TMEM167B, Protein kish-B, Homo sapiens

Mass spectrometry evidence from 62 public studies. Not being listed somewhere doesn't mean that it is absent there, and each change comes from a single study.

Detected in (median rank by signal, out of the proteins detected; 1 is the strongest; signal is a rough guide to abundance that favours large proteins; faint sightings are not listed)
* tumor pericytes | no. 2400 of 5600 (1 study)
* LNCaP AI cells | no. 2900 of 6700 (1 study)
* IMR-90 cells | no. 3500 of 7500 (1 study)
* MDA-MB-468 cells | no. 3000 of 5600 (1 study)
* PANC-1 cells | no. 3700 of 8600 (1 study)
* MCF-7 cells | no. 3500 of 6700 (6 studies, 3100 to 4700)
* lymphoma cell lines | no. 4200 of 9100 (1 study)
* T47D cells | no. 3400 of 5900 (3 studies, 3300 to 3700)
* CD4+ T cells | no. 3900 of 7700 (1 study)
* valve interstitial cells | no. 4000 of 7600 (1 study)
* 22Rv1 cells | no. 3700 of 6300 (2 studies, 3400 to 4000)
* U2OS cells | no. 4200 of 8000 (3 studies, 4100 to 5100)
* K562 cells | no. 4100 of 7700 (3 studies, 3800 to 4600)
* N/TERT-1 keratinocytes | no. 3900 of 6900 (1 study)
* BT-549 cells | no. 4000 of 7000 (1 study)
* SW1463 cells | no. 4400 of 8600 (1 study)
* LPS141 cells | no. 3900 of 6600 (1 study)
* Ramos cells | no. 3900 of 6800 (1 study)
* H441 cells | no. 4200 of 7600 (1 study)
* A431 cells | no. 4300 of 7900 (1 study)
* dermal fibroblasts | no. 3800 of 6100 (2 studies, 3200 to 4300)
* BT-474 cells | no. 4300 of 7700 (2 studies, 2700 to 5800)
* MDA-MB-231-LM2 cells | no. 3700 of 5600 (1 study)
* SK-BR-3 cells | no. 3700 of 5600 (1 study)
* MCF10A cells | no. 4600 of 8300 (2 studies)
* iPSC-derived microglia | no. 4100 of 6500 (1 study)
* MDA-MB-231 cells | no. 4300 of 7100 (4 studies, 3700 to 4700)
* fibroblasts | no. 4500 of 7600 (1 study)
* prostate cancer organoids | no. 4400 of 7100 (1 study)
* SH-SY5Y cells | no. 4900 of 8900 (2 studies, 3700 to 6100)
* HepG2 cells | no. 5000 of 9000 (2 studies, 4700 to 5200)
* colorectal tumor | no. 5200 of 10000 (1 study)
* Huh7 cells (Homo sapiens with MERS coronavirus) | no. 4400 of 6900 (1 study)
* HCT116 cells | no. 5000 of 9000 (1 study)
* Huh7 cells (Homo sapiens with SARS coronavirus) | no. 4300 of 6500 (1 study)
* A375 cells | no. 5000 of 8600 (2 studies, 4800 to 5200)
* trophectoderm-like cells | no. 5000 of 8600 (1 study)
* Jurkat cells | no. 4700 of 7500 (3 studies, 3600 to 6200)
* dermal microvascular endothelial cells | no. 4400 of 6500 (1 study)
* MIA PaCa-2 cells | no. 4800 of 7700 (2 studies, 4700 to 5000)
* HEK293 cells | no. 5200 of 9000 (2 studies, 4600 to 5800)
* SK-MEL-2 cells | no. 4500 of 6600 (1 study)
* head and neck squamous cell carcinoma tumor | no. 5300 of 9200 (1 study)
* KM12SM cells | no. 4600 of 6700 (1 study)
* articular chondrocytes | no. 4800 of 7200 (1 study)
* BLM cells | no. 5100 of 7700 (1 study)
* iPSC-derived macrophages | no. 5700 of 9100 (1 study)
* U937 cells | no. 5100 of 7300 (1 study)
* NCI-H1975 cells | no. 5400 of 7900 (1 study)
* Huh7 cells | no. 5800 of 8900 (2 studies, 4300 to 7300)
* 1321N1 cells | no. 6900 of 11000 (1 study)

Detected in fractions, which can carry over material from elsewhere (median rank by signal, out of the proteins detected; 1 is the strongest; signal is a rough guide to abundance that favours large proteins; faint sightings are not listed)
* IMR-90 cells, soluble fraction | no. 1300 of 7100 (1 study)

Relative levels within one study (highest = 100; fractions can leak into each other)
* pleura cancer cell lines 100, central nervous system cancer cell lines 68, upper aerodigestive tract cancer cell lines 61, urinary tract cancer cells 59, down to endometrium cancer cell lines 33
* MOLM-16 cells 100, NOMO-1 cells 44, K562 cells 39
* fractions of MDA-MB-231 cells: large extracellular vesicles 100, motile vesicles 77, blebbisomes 69, small extracellular vesicles 46

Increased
* alpha variant SARS-CoV-2 (7 days) vs not infected — human Calu-3 lung adenocarcinoma cells — 1.5-fold (n=3)
* DMAG-17 (3 days) vs untreated — proliferative early-passage human IMR90 lung fibroblasts — 1.6-fold (n=3)
* day 11 of differentiation vs day 0 iPSCs — human Ff-I01 iPSCs differentiated into hepatocyte-like cells in 2D culture — 1.4-fold (n=3)
* day 13 of differentiation vs day 0 iPSCs — human Ff-I01 iPSCs differentiated into hepatocyte-like cells in 2D culture — 2.4-fold (n=3)
* day 17 of differentiation vs day 0 iPSCs — human Ff-I01 iPSCs differentiated into hepatocyte-like cells in 2D culture — 7.7-fold (n=2)
* day 21 of differentiation vs day 0 iPSCs — human Ff-I01 iPSCs differentiated into hepatocyte-like cells in 2D culture — 6.1-fold (n=3)
* LNCaP prostate cancer cells vs benign RWPE-1 cells, both in MEM — human LNCaP prostate cancer cells vs human RWPE-1 benign prostate epithelial cells — 1.7-fold (n=3)
* 10 nM R1881 vs ethanol vehicle — human LNCaP cells grown in charcoal-stripped serum medium — 1.6-fold (n=3)
* TGF-β1 (10 days) vs untreated — human MCF10A cells — 1.9-fold (n=2)
* tamoxifen-resistant (TAMR) vs parental, both serum-starved and unstimulated — human MCF7 breast cancer cells — 2.1-fold (n=3)
* 10 µM TBBPA vs DMSO (8 days) — in vitro differentiated human SGBS adipocytes — 2.6-fold (n=4)
* 10 µM TBBPS vs DMSO (8 days) — in vitro differentiated human SGBS adipocytes — 1.7-fold (n=4)
* 10 µM TCBPA vs DMSO (8 days) — in vitro differentiated human SGBS adipocytes — 2.1-fold (n=4)
* 10 µM TCBPS vs DMSO (8 days) — in vitro differentiated human SGBS adipocytes — 1.8-fold (n=4)
* hypoxia vs normoxia, both at pH 6.4 — human SW1222 colorectal cancer cells — 1.8-fold (n=3)
* 1 nM R1881 for 28 h vs DMSO — human VCaP prostate cancer cells after 2 days in hormone-deprived medium — 2.5-fold (n=3)

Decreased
* imatinib-resistant ImR vs parental K562, both drug-free — human K562 chronic myeloid leukemia cells and their imatinib-resistant derivative ImR — 1.5-fold (n=4)
* DOT1L inhibitor plus EZH2 inhibitor vs DMSO — human OCI-Ly18 diffuse large B cell lymphoma cells — 1.5-fold (n=4)

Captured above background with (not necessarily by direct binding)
* 673A-Ald probe pull-down vs DMSO no-probe control — streptavidin pull-downs from human cells with doxycycline-induced NRAS Q61R expression after 14 days of senescence induction — quantified only in 673A-Ald probe (n=4)

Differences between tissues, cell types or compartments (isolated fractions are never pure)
* MoVes vs small EVs — extracellular vesicles from human MDA-MB-231 breast cancer cells — 1.7-fold higher (n=3)